== CG-1B (Beta-galactoside-binding lectin), Gallus gallus ==

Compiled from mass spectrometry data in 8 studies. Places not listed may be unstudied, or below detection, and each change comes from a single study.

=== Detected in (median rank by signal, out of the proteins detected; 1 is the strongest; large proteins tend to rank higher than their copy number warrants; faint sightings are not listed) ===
DF-1 cells (Gallus gallus with Infectious bursal disease virus) — #22 of 2900 (1 study)
DF-1 cells — #28 of 2800 (1 study)
skeletal muscle — #170 of 1000 (1 study)
bursa of Fabricius (Gallus gallus with Reticuloendotheliosis virus) — #940 of 5600 (1 study)
breast muscle — #500 of 1300 (1 study)
liver — #1300 of 5300 (1 study)
brain — #3700 of 6300 (1 study)
midbrain — #3700 of 5800 (1 study)

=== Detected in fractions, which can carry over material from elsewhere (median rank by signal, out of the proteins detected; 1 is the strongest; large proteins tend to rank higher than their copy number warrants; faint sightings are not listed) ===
pectoralis major muscle, sarcoplasmic reticulum — #170 of 1700 (1 study)